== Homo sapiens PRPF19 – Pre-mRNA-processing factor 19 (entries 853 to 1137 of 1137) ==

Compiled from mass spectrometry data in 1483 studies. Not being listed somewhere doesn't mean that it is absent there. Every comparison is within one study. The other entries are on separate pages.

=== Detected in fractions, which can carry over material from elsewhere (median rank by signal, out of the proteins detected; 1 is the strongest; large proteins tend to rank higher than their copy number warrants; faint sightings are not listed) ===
* MDS-L cells, nucleus	rank 130 of 2400 (1 study)
* foreskin fibroblasts, nucleus	rank 180 of 4500 (1 study)
* SU-DHL-5 cells, chromatin	rank 160 of 3400 (1 study)
* melanoma cells, 40S ribosomal subunits	rank 62 of 460 (1 study)
* MHCC97L cells, extracellular vesicles	rank 110 of 1500 (1 study)
* NGP cells, plasma membrane	rank 220 of 5500 (1 study)
* keratinocytes, integrin adhesion complexes	rank 120 of 1500 (1 study)
* retina, extracellular vesicles	rank 120 of 1300 (1 study)
* IMR-90 cells, insoluble fraction	rank 280 of 7300 (1 study)
* HCT116 cells, nucleus	rank 180 of 3100 (4 studies, 61 to 200)
* Huh7 cells, polysomes (Homo sapiens with Dengue virus)	rank 100 of 880 (1 study)
* HL-60 cells, nucleus	rank 140 of 1600 (2 studies, 88 to 190)
* fibroblasts, nucleus (Homo sapiens with Murine respirovirus)	rank 280 of 6600 (1 study)
* HEK293 cells, nucleus	rank 120 of 1200 (1 study)
* Huh7 cells, polysomes	rank 110 of 990 (1 study)
* Huh7 cells, polysomes (Homo sapiens with Poliovirus)	rank 110 of 990 (1 study)
* MHCCLM3 cells, extracellular vesicles	rank 140 of 1500 (1 study)
* melanoma cells, 60S ribosomal subunits	rank 52 of 200 (1 study)
* HEK293 cells, polysome fractions 9-10	rank 200 of 2900 (1 study)
* fibroblasts, nucleus	rank 310 of 6600 (1 study)
* MCF-7 cells, extracellular vesicles	rank 180 of 2100 (3 studies, 170 to 180)
* Huh7 cells, polysomes (Homo sapiens with Zika virus)	rank 120 of 960 (1 study)
* coronary artery endothelial cells, nucleus	rank 140 of 1200 (1 study)
* HD-MB03 cells, nucleus	rank 190 of 2200 (1 study)
* Huh7 cells, nucleus	rank 260 of 4200 (1 study)
* iPSC-derived cardiac fibroblast matrix, decellularized extracellular matrix	rank 310 of 5700 (1 study)
* rhabdomyosarcoma cells, membranes	rank 280 of 4500 (1 study)
* naive pluripotent stem cells, chromatin	rank 320 of 5600 (1 study)
* HEK293T cells, FUS droplets	rank 220 of 2400 (1 study)
* kidney organoids, cellular fraction	rank 280 of 4100 (1 study)
* pancreatic cancer cell lines, nucleus	rank 240 of 2800 (1 study)
* A549 cells, nucleus	rank 180 of 1500 (1 study)
* NCI-H358 cells in decellularized lung scaffold, extracellular matrix extract (Homo sapiens with Rattus norvegicus)	rank 260 of 3000 (1 study)
* 1411H cells, culture medium	rank 150 of 990 (1 study)
* Jurkat cells, extracellular vesicles	rank 270 of 3100 (2 studies, 210 to 330)
* kidney organoids, extracellular matrix	rank 300 of 3500 (1 study)
* BLaER1 cells, chromatin	rank 360 of 4800 (1 study)
* fetal cortex cerebroids, soluble ECM fraction	rank 290 of 2800 (1 study)
* virions (Zaire ebolavirus with Homo sapiens)	rank 330 of 3300 (1 study)
* 16HBE14o- cells, microvesicles	rank 360 of 3800 (1 study)
* MEG-01 cells, secretome	rank 280 of 2300 (1 study)
* HEK293 cells, polysome fractions 11-20	rank 280 of 2300 (1 study)
* HCT116 cells, cytoplasm	rank 340 of 3200 (1 study)
* HEK293T cells, extracellular vesicles	rank 280 of 2100 (3 studies, 270 to 810)
* HEK293F cells, sucrose cushion pellet	rank 280 of 2000 (1 study)
* LAPC-4 cells, extracellular vesicles	rank 460 of 5600 (1 study)
* HL-60 cells, SMA-resistant membranes	rank 230 of 1400 (1 study)
* U2OS cells, microtubule-enriched residue	rank 330 of 2800 (1 study)
* fetal cortex cerebroids, cellular CHAPS-soluble fraction	rank 330 of 2700 (1 study)
* pancreatic cancer cell lines, culture medium	rank 420 of 4100 (1 study)
* JEG-3 cells, extracellular vesicles	rank 260 of 1600 (1 study)
* RPMI 8226 cells, cell surface	rank 340 of 2600 (2 studies, 270 to 410)
* DiFi cells, extracellular nanoparticles	rank 240 of 1300 (1 study)
* SH-SY5Y cells, extracellular neuromelanin-like granules	rank 290 of 1900 (1 study)
* CD4+ T cells, extracellular vesicles	rank 220 of 1000 (1 study)
* K562 cells, NP-40-soluble fraction	rank 500 of 5400 (1 study)
* HEK293 cells, culture medium	rank 350 of 2500 (1 study)
* MT-2 cells, culture medium (Homo sapiens with human T-lymphotropic virus 1)	rank 200 of 830 (1 study)
* glioblastoma cells, culture medium	rank 340 of 2300 (2 studies, 79 to 600)
* RS4;11 cells, cell surface	rank 360 of 2600 (1 study)
* trophectoderm stem cells, nanovesicles	rank 330 of 2100 (1 study)
* brain microvascular endothelial cells, extracellular vesicles	rank 340 of 2200 (2 studies, 330 to 360)
* PNT2 cells, membranes	rank 410 of 3000 (1 study)
* REH cells, cell surface	rank 360 of 2300 (1 study)
* MIA PaCa-2 cells, culture medium	rank 380 of 2600 (2 studies, 150 to 610)
* NCCIT cells, membranes	rank 440 of 3400 (1 study)
* HEK293T cells, microsomes	rank 610 of 6400 (1 study)
* breast cancer bone metastatic cells, Dact1 condensates	rank 250 of 1100 (1 study)
* BxPC-3 cells, culture medium	rank 400 of 2600 (1 study)
* LoVo cells, extracellular vesicles	rank 350 of 2000 (1 study)
* Huh7 cells, cytoplasm	rank 610 of 5700 (1 study)
* K562 cells, extracellular vesicles	rank 340 of 1700 (2 studies, 230 to 440)
* engineered vascular tissue, ECM-enriched extract (guanidine)	rank 720 of 7800 (1 study)
* EBV B lymphoblastoid cells, cell surface	rank 420 of 2700 (1 study)
* HCT116 cells, culture medium	rank 410 of 2400 (2 studies, 370 to 440)
* IMR-90 cells, soluble fraction	rank 700 of 7100 (1 study)
* BxPC-3 cells, extracellular vesicles (Homo sapiens with Rattus norvegicus)	rank 260 of 960 (1 study)
* A549 cells, culture medium	rank 450 of 2900 (2 studies, 300 to 600)
* Expi293F cells, extracellular vesicles	rank 460 of 2900 (1 study)
* KE-37 cells, centrosomes	rank 470 of 3000 (1 study)
* SEM cells, cell surface	rank 420 of 2400 (1 study)
* H1299 cells, nuclear inclusions	rank 500 of 3300 (1 study)
* lung cancer cell lines, culture medium	rank 560 of 4100 (1 study)
* colorectal cancer cell lines, culture medium	rank 560 of 4100 (1 study)
* HEK293 cells, cytosol	rank 410 of 2200 (2 studies, 210 to 610)
* myeloma plasma cells, cell surface	rank 400 of 2000 (1 study)
* MDA-MB-468 cells, culture medium	rank 440 of 2400 (1 study)
* RKO cells, culture medium	rank 420 of 2200 (1 study)
* hippocampus, lysis buffer extract	rank 600 of 4300 (1 study)
* HT-29 cells, culture medium	rank 430 of 2200 (1 study)
* SW480 cells, extracellular vesicles	rank 410 of 2000 (1 study)
* HCT116 cells, nucleoli	rank 290 of 970 (1 study)
* C-33 A cells, cytoplasm	rank 450 of 2300 (1 study)
* AGS cells, extracellular vesicles	rank 360 of 1400 (1 study)
* HS-5 cells, culture medium	rank 410 of 1900 (1 study)
* primary NK cells, extracellular vesicles	rank 400 of 1700 (1 study)
* engineered vascular tissue, soluble extract	rank 860 of 8100 (1 study)
* ARH-77 cells, cell surface	rank 480 of 2500 (1 study)
* iPSC-derived cortical neurons, insoluble fraction	rank 550 of 3200 (1 study)
* BV-173 cells, cell surface	rank 480 of 2500 (1 study)
* breast cancer cell lines, culture medium	rank 370 of 1500 (1 study)
* LoVo cells, culture medium	rank 450 of 2100 (1 study)
* breast fibroblasts, extracellular vesicles	rank 420 of 1900 (1 study)
* SUP-B15 cells, cell surface	rank 480 of 2300 (1 study)
* HEK293T cells, gel filtration complex fractions	rank 400 of 1500 (1 study)
* RPE-1 cells, cell-derived extracellular matrix	rank 360 of 1200 (1 study)
* AGS cells, extracellular vesicles (Homo sapiens with Helicobacter pylori)	rank 400 of 1600 (1 study)
* BEL-1 cells, cell surface	rank 490 of 2300 (1 study)
* pancreatic ductal adenocarcinoma cells, secretome	rank 570 of 3100 (1 study)
* cancer-associated fibroblasts, culture medium	rank 660 of 4100 (1 study)
* LS1034 cells, culture medium	rank 780 of 5700 (1 study)
* IMR-5 cells, plasma membrane	rank 690 of 4500 (1 study)
* SW480 cells, culture medium	rank 630 of 3700 (2 studies, 440 to 810)
* L363 cells, cell surface	rank 570 of 3000 (1 study)
* HCC4018 cells, culture medium	rank 410 of 1500 (1 study)
* HIPEC cells, extracellular vesicles (Homo sapiens with Human betaherpesvirus 5)	rank 510 of 2300 (1 study)
* JEG-3 cells, extracellular vesicles (Homo sapiens with Zika virus)	rank 430 of 1600 (1 study)
* KOPN-8 cells, cell surface	rank 500 of 2100 (1 study)
* KG-1a cells, SMA-resistant membranes	rank 580 of 2700 (1 study)
* MDA-MB-231 cells, culture medium	rank 600 of 2800 (2 studies, 450 to 750)
* COLO 205 cells, culture medium	rank 530 of 2200 (1 study)
* HNSCC cell lines, culture medium	rank 620 of 3000 (1 study)
* NLF cells, plasma membrane	rank 750 of 4300 (1 study)
* Jurkat cells, SMA-resistant membranes	rank 440 of 1500 (1 study)
* HCT116 cells, extracellular vesicles	rank 500 of 1800 (1 study)
* K562 cells, lysosomes	rank 710 of 3700 (1 study)
* HUVEC, culture medium	rank 650 of 3100 (1 study)
* PC-3 cells, extracellular vesicles	rank 700 of 3600 (1 study)
* LNCaP cells, extracellular vesicles	rank 730 of 3800 (1 study)
* HEK293F cells, cytosol	rank 630 of 2900 (1 study)
* glioblastoma cells, mitochondria-associated membranes	rank 1000 of 7500 (1 study)
* Caco-2 cells, culture medium	rank 550 of 2200 (1 study)
* ASC52telo cells, extracellular vesicles	rank 720 of 3700 (1 study)
* K562 cells, lysosomal insoluble fraction	rank 720 of 3600 (1 study)
* fetal cortex cerebroids, insoluble extracellular matrix fraction	rank 610 of 2500 (1 study)
* 16HBE14o- cells, microvesicles (Homo sapiens with Mycobacteroides abscessus)	rank 830 of 4500 (1 study)
* HEK293 cells, mitochondria	rank 1000 of 6900 (3 studies, 950 to 1700)
* AMO-1 cells, cell surface	rank 640 of 2600 (1 study)
* SH-SY5Y cells, plasma membrane	rank 860 of 4600 (1 study)
* HCT116 cells, membranes	rank 710 of 3100 (2 studies, 700 to 720)
* AC16 cells, extracellular vesicles	rank 570 of 2000 (1 study)
* cerebral cortex, microvessels	rank 990 of 6100 (1 study)
* HT-29 cells, extracellular vesicles	rank 620 of 2300 (1 study)
* MDA-MB-231 cells, extracellular vesicles	rank 560 of 1900 (1 study)
* TOM-1 cells, cell surface	rank 620 of 2300 (1 study)
* PANC-1 cells, culture medium	rank 700 of 2800 (1 study)
* vascular smooth muscle cells, extracellular vesicles	rank 810 of 3900 (1 study)
* liver, low-speed pellet	rank 790 of 3600 (1 study)
* NB-EBC1 cells, plasma membrane	rank 940 of 5000 (1 study)
* HEK293 cells, exported nanoparticle-condensate complexes	rank 670 of 2500 (1 study)
* SK-BR-3 cells, membranes	rank 670 of 2500 (1 study)
* HEK293T cells, lysosomes	rank 700 of 2700 (1 study)
* HEK293F cells, cytoplasm	rank 1000 of 5700 (1 study)
* A549 cells, early endosomes (Homo sapiens with Influenza A virus)	rank 1200 of 7400 (1 study)
* KM12L4a cells, culture medium	rank 720 of 2700 (1 study)
* U2OS cells, mitochondria-enriched membranes	rank 870 of 3900 (1 study)
* neuroblastoma xenograft, plasma membrane	rank 960 of 4300 (1 study)
* iPSC-derived astrocytes, culture medium	rank 880 of 3100 (1 study)
* SK-N-AS cells, plasma membrane	rank 1000 of 4400 (1 study)
* HBEC34-KT cells, culture medium	rank 1200 of 5000 (1 study)
* MDA-MB-231 cells, cytosol	rank 1100 of 4200 (1 study)
* angular gyrus, sarkosyl-insoluble fraction	rank 1400 of 7500 (1 study)
* NBL-S cells, plasma membrane	rank 1200 of 4800 (1 study)
* HEK293F cells, microsomes	rank 1000 of 3500 (1 study)
* HEK293 cells, soluble fraction	rank 1100 of 4200 (1 study)
* PC-3 cells, membranes	rank 1200 of 4600 (1 study)
* SK-N-BE(2)-C cells, plasma membrane	rank 1400 of 4900 (1 study)
* A549 cells, late endosomes (Homo sapiens with Influenza A virus)	rank 1800 of 7200 (1 study)
* fibroblasts, organelles	rank 1900 of 6700 (1 study)

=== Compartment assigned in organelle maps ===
* nucleus	U2OS cells, NCI-H1568 cells, NCI-H1975 cells, NCI-H2009 cells, NCI-H727 cells, MRC-5 cells, fibroblasts, liver, HEK293 cells, SGBS adipocytes, THP-1 cells, iNeurons, CFBE41o- cells
* high-density nucleosol, including ribosome	HCC827 cells, MCF7 cells, NCI-H322 cells, U251 cells

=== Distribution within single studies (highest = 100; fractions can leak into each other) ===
* cortical neurons 100, neural progenitor cells 55, induced pluripotent stem cells 41
* ECRF24 cells 100, Caki-1 cells 87, Caki-2 cells 63, ACHN cells 55, down to A-498 cells 47
* REH cells cell surface 100, RS4;11 cells cell surface 91, SEM cells cell surface 73, SUP-B15 cells cell surface 70, down to TOM-1 cells cell surface 43
* KG-1a cells 100, UT-7 cells 87, NB4 cells 86, KG-1 cells 83, down to RS4;11 cells 41
* COR-L24 cells 100, KYSE-270 cells 94, SU.86.86 cells 70, TT cells 37
* PNT2 cells membranes 100, SK-BR-3 cells membranes 52, Caco-2 cells membranes 19
* induced pluripotent stem cells 100, iPSC-derived endothelial cells 37, HUVEC 33
* fractions of trophectoderm stem cells: nanovesicles 100, whole 35
* stromal vascular fraction 100, white adipose tissue 60, adipocytes 23
* HEK293T cells 100, HCT116 cells 83, U2OS cells 68, RPE1 cells 51
* Huh7 cells 100, SNU-182 cells 100, Hep3B cells 93, HuH-1 cells 84, down to SNU-387 cells 45
* SW1990 cells 100, HPAC cells 100, Panc 10.05 cells 75, AsPC-1 cells 70, down to PANC-1 cells 54
* Huh7 cells 100, SNU-182 cells 99, Hep3B cells 92, HuH-1 cells 84, down to SNU-387 cells 45
* GIN28 cells membranes 100, astrocytes membranes 79, GIN31 cells membranes 41, GIN8 cells membranes 36
* PANC-1 cells 100, PANC-1 and stellate cell co-culture 90
* PANC-1 cells 100, PANC-1 and stellate cell co-culture 95
* OVSAHO cells 100, ES-2 cells 89, IGROV1 cells 86, NIH:OVCAR-3 cells 86, down to KURAMOCHI cells 49
* fractions of neural stem cells: nucleus 100, cytosol 32, whole 31
* fractions of HEK293T cells: microsomes 100, whole 49, SEC61b-positive ER membrane vesicles 41
* fractions of MDA-MB-231 cells: small extracellular vesicles 100, blebbisomes 21, large extracellular vesicles 19, motile vesicles 12

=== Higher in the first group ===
* cortical neurons differentiated from human induced pluripotent stem cells vs neural progenitor cells differentiated from human induced pluripotent stem cells; neurons vs neural progenitor cells: 1.6-fold (n=6)
* esophageal biopsies from people; active eosinophilic esophagitis vs controls without active disease: 1.6-fold (n=15)
* laser-microdissected epithelial cells from human fallopian tube lesions and high-grade serous carcinoma; invasive carcinoma vs FOXJ1-negative epithelium: 1.5-fold (n=6)
* culture medium of human HaCaT keratinocytes; V8 protease (24 h) vs vehicle control: 1.6-fold (n=5)
* mitochondria isolated from human HEK293 cells; YME1L siRNA vs control siRNA, in wild type: 1.7-fold (n=3)
* human HEK293T cells; MG132 vs DMSO in cysteine-free medium: 1.6-fold (n=4)
* immature hepatocytes (day 16 of differentiation) derived from human embryonic stem cells; HNF4A DNA-binding domain deletion vs wild type, at day 16: 1.6-fold (n=4)
* human HFF-1 foreskin fibroblasts; HCMV infection (72 h) vs mock, in ZAP knockout cells: 1.5-fold (n=4)
* H9 human embryonic stem cells differentiating into induced neurons by NGN2 induction; day 1 vs day 0 of neuronal differentiation: 1.4-fold (n=2)
* H9 human embryonic stem cells differentiating into induced neurons by NGN2 induction; day 2 vs day 0 of neuronal differentiation: 1.6-fold (n=2)
* H9 human embryonic stem cells differentiating into induced neurons by NGN2 induction; day 4 vs day 0 of neuronal differentiation: 1.7-fold (n=2)
* H9 human embryonic stem cells differentiating into induced neurons by NGN2 induction; day 6 vs day 0 of neuronal differentiation: 1.7-fold (n=2); this study has 4 more such comparisons
* human induced pluripotent stem cells 201B7 vs human dermal fibroblasts HDF1388 in culture; iPSC 201B7 vs parental dermal fibroblasts: 1.8-fold (n=3)
* infrarenal abdominal aorta tissue from human adults; aneurysm tissue without thrombus vs control aorta: 4.3-fold (n=5)
* small extracellular vesicles from the supernatant of human iPSC-derived astrocytes; JC polyomavirus infection (day 14) vs mock infection: 2.7-fold (n=4)
* small extracellular vesicles from the supernatant of human iPSC-derived astrocytes; JC polyomavirus infection (day 21) vs mock infection: 5.5-fold (n=4)
* small extracellular vesicles from the supernatant of human iPSC-derived astrocytes; JC polyomavirus infection (day 28) vs mock infection: 6.4-fold (n=4)
* human NGN3-inducible iPSC-derived neurons (NGN3m line) differentiated in culture; day 5 vs day 0 of doxycycline-induced NGN3 differentiation: 1.6-fold (n=3)
* human Ff-I01 iPSCs differentiated into hepatocyte-like cells in 2D culture; day 7 of differentiation vs day 0 iPSCs: 1.4-fold (n=3)
* human K029A melanoma cells; chronic BRAF-inhibitor resistant vs parental, both DMSO-treated: 1.4-fold (n=3)
* liver tissue from patients with hepatocellular carcinoma; hepatocellular carcinoma tumor vs adjacent non-tumor tissue: 1.7-fold (n=124)
* surgically resected lung tissue from lung adenocarcinoma patients; lung adenocarcinoma vs matched adjacent normal lung: 1.8-fold (n=22)
* early-stage non-small cell lung cancer tumours; large cell neuroendocrine carcinoma vs adenocarcinoma: 1.4-fold (n=10)
* extracellular vesicles secreted by human MOLM-14 acute myeloid leukemia cells; 100 nM crenolanib vs DMSO control: 1.3-fold (n=3)
* extracellular vesicles secreted by human MOLM-14 acute myeloid leukemia cells; 10 nM crenolanib plus 50 nM HPI-1 vs DMSO control: 1.3-fold (n=3)
* 3D neural stem cell spheroids derived from human SBAD2 iPSCs by neural induction vs human SBAD2 induced pluripotent stem cells; day 21 neural stem cells vs day 0 iPSCs: 1.5-fold (n=5)
* formalin-fixed paraffin-embedded pancreas tissue from people; acinar cell carcinoma vs normal: 1.6-fold (n=9)
* formalin-fixed paraffin-embedded pancreas tissue from people; pancreatoblastoma vs normal: 1.5-fold (n=9)
* formalin-fixed paraffin-embedded soft tissue sarcoma tumours from patients; synovial sarcoma vs undifferentiated pleomorphic sarcoma: 1.5-fold (n=8)
* culture supernatant of human THP-1 cells; TNF plus cycloheximide (24 h) vs before treatment: 7.9-fold (n=4)
* culture supernatant of human U937 cells; TNF plus Smac mimetic plus IDN-6556 (3 h) vs untreated: 2.3-fold (n=4)
* culture supernatant of human U937 cells; TNF plus Smac mimetic plus IDN-6556 (7 h) vs untreated: 2.9-fold (n=4)

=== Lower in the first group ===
* human A375 melanoma cells; vemurafenib (24 h) vs untreated: 1.6-fold (n=3)
* extracellular vesicles isolated from human amniotic fluid; term vs second trimester gestation: 1.9-fold (n=6)
* angular gyrus of human brain, sarkosyl-insoluble fraction; Alzheimer's disease vs age-matched controls: 1.7-fold (n=44)
* primary B cells isolated from human peripheral blood and cultured; EBV infection (28 days) vs uninfected: 1.4-fold (n=3)
* chronically stimulated human primary CD8+ T cells expanded in culture; TWS119 (7 µmol/L) vs DMSO: 1.5-fold (n=3)
* human cerebral organoids derived from stem cells; day 120 vs day 0 of differentiation: 1.4-fold (n=4)
* conditioned medium of human DiFi colorectal cancer cells; 3D bioreactor vs 2D plate culture, exomeres: 8.5-fold (n=3)
* conditioned medium of human DiFi colorectal cancer cells; 3D bioreactor vs 2D plate culture, supermeres: quantified only in Supermere 2D (n=3)
* human HCT116 colorectal cancer cells; CSC-enriched spheroids in serum-free 3D culture vs adherent parental cells in serum-containing medium: 1.6-fold (n=3)
* urea-soluble insoluble fraction of human HEK293 cells transfected with huntingtin exon 1 constructs; Httex1 72Q vs Httex1 16Q: 2-fold (n=3)
* human induced pluripotent stem cells undergoing hepatogenic differentiation; day 12 of hepatogenic differentiation vs day 0 undifferentiated: 1.9-fold (n=4)
* human induced pluripotent stem cells undergoing hepatogenic differentiation; day 12 of HC3X differentiation vs day 0 undifferentiated: 2.4-fold (n=4)
* human induced pluripotent stem cells undergoing hepatogenic differentiation; day 20 of HC3X differentiation vs day 0 undifferentiated: 3-fold (n=4)
* human hTERT RPE-1 retinal pigment epithelial cells; ionizing radiation-induced senescence vs proliferating cells: 1.9-fold (n=4)
* human hiPSC-derived Ngn2-induced neurons vs human hiPSCs; Ngn2-induced neurons (18 days) vs hiPSCs: 2-fold (n=2)
* H9 human embryonic stem cells differentiating into induced neurons by NGN2 induction; day 10 vs day 0 of neuronal differentiation: 1.4-fold (n=2)
* human iPSC-derived NGN2-induced glial-free excitatory neurons (igNeurons) differentiated from iPSCs; day 40 neurons vs undifferentiated iPSCs: 1.7-fold (n=3)
* human iPSC-derived cardiomyocytes; day 60 vs day 5 of maturation, wild type: 1.9-fold (n=3)
* human iPSC-derived cardiomyocytes; day 60 vs day 5 of maturation, cTnC D65A mutant: 1.9-fold (n=3)
* human iPSC-derived endothelial cells vs human induced pluripotent stem cells; iPSC-derived endothelial cells (day 21) vs undifferentiated iPSCs: 2.2-fold (n=3)
* human KOLF2.1J iPSCs differentiated into neurons in culture; day 28 of neuronal differentiation vs undifferentiated iPSCs: 1.5-fold (n=5)
* human Ff-I01 iPSCs differentiated into hepatocyte-like cells in 2D culture; day 21 of differentiation vs day 0 iPSCs: 1.6-fold (n=3)
* human jejunal enteroids derived from adult stem cells; apical-out suspension culture vs Matrigel culture, both in differentiation medium for 6 days: 1.5-fold (n=4)
* lysosomes isolated by Lyso-IP from human K562 CRISPRi cells (total lysosomal extract); ATP6V1E1 knockdown vs non-targeting control: 2.1-fold (n=3)
* fresh-frozen tumour tissue from patients with liver or bile duct cancers; hepatocellular carcinoma vs intrahepatic cholangiocarcinoma on normal liver: 1.8-fold (n=6)
* human LNCaP prostate cancer cells vs human RWPE-1 benign prostate epithelial cells; LNCaP prostate cancer cells vs benign RWPE-1 cells, both in MEM: 1.7-fold (n=3)
* human MDA-MB-231 breast cancer cells; palbociclib (7 days) vs DMSO, in serum-containing medium: 2-fold (n=2)
* human MDA-MB-231 breast cancer cells; palbociclib (7 days) vs DMSO, serum-free medium for the last 24 h: 1.8-fold (n=3)
* human MDA-MB-231 triple-negative breast cancer cells; radioresistant vs parental (radiosensitive): 1.9-fold (n=3)
* WHO grade I meningioma tumour tissue from patients; formalin-fixed paraffin-embedded vs fresh frozen preservation: 2.3-fold (n=8)
* human ReNcell neural stem cells differentiated into neurons; day 18 vs day 0 of neuronal induction, 2D culture: 1.5-fold (n=2)
* human RPE1 cells arrested in G1 with palbociclib; palbociclib alone (enlarged) vs palbociclib plus Torin1 for 6 days: 1.3-fold (n=3)

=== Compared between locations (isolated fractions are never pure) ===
* Homo sapiens; embryonal carcinoma cells vs foreskin fibroblasts: 2-fold higher (n=3)
* Homo sapiens A549 cells; late vs early endosomes, infected without amphotericin B: 1.7-fold lower (n=3)
* Homo sapiens; primary adipocytes vs stromal vascular fraction: 4.3-fold lower (n=7)
* Homo sapiens CD4+ T cells; nucleus vs cytosol, resting cells: 4.7-fold higher (n=3)
* cortical brain tissue of healthy adult humans; isolated cerebral vessels vs bulk cortical tissue: 2.2-fold higher (n=4)
* Homo sapiens cultured cells; nucleus vs cytoplasm in mock-infected cells: 35-fold higher (n=4)
* conditioned medium of human DiFi colorectal cancer cells; supermeres vs extracellular vesicle pellet, 3D culture: quantified only in EV pellet 3D (n=3)
* Homo sapiens; embryonic stem cells vs foreskin fibroblasts: 1.7-fold higher (n=3)
* Homo sapiens; fibroblasts vs iPSCs: 1.5-fold lower (n=3)
* Homo sapiens; foreskin fibroblasts vs HS980 embryonic stem cells: 1.4-fold lower (n=3)
* Homo sapiens foreskin fibroblasts; nuclear vs cytoplasmic fraction, mock-infected: 30-fold higher (n=3)
* Homo sapiens HEK293F cells; nuclear fraction vs cytoplasmic fraction: 15-fold higher (n=4)
* human HEK293T cells expressing cleavable epitope-tagged REEP5; microsomes vs cell lysate: 1.4-fold higher (n=3)
* human HEK293T cells expressing cleavable epitope-tagged SEC61b; microsomes vs cell lysate: 1.9-fold higher (n=3)
* Homo sapiens; HUVECs vs iPSCs: 2.5-fold lower (n=3)
* Homo sapiens; hiPS cells vs HEK293 cells, both carrying inducible KRAB-dCas9: 1.9-fold lower (n=3)
* Homo sapiens iPSC-derived cortical neurons; neurites vs somata, wild-type ZNF804A: 2.2-fold lower (n=5)
* Homo sapiens; KURAMOCHI vs OVSAHO cells: 2.1-fold lower (n=6)
* Homo sapiens; KURAMOCHI vs NIHOVCAR3 cells: 1.8-fold lower (n=6)
* Homo sapiens; low-density vs normal-density neutrophils, both from G-CSF-treated donors: 1.9-fold higher (n=6)
* extracellular vesicles from human MDA-MB-231 breast cancer cells; MoVes vs small EVs: 8.3-fold lower (n=3)
* human neural stem cells; nucleus vs whole cell input: 3.1-fold higher (n=4)
* human neural stem cells; nucleus vs cytosol: 3-fold higher (n=4)
* Homo sapiens; stroma vs tumor epithelium: 1.9-fold lower (n=15)
* Homo sapiens; PC3 vs 22RV1 cells, both vehicle controls in full medium: 3.1-fold higher (n=2)
* human SW480 colorectal cancer cells; small extracellular vesicles vs cell lysate: quantified only in SW480 lysate (n=3)
* human SW480 colorectal cancer cells; small membrane-bound remnants vs cell lysate: 4.5-fold lower (n=3)
* human SW620 colorectal cancer cells; small membrane-bound remnants vs cell lysate: 6.5-fold lower (n=3)
* Homo sapiens; whole adipose tissue vs stromal vascular fraction: 1.6-fold lower (n=7)

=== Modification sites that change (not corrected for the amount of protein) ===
* K244 acetylation (Q9UMS4): human HAP1 cells; HDAC3 knockout with catalytically inactive HDAC3 vs wild type: 1.3-fold higher (n=3)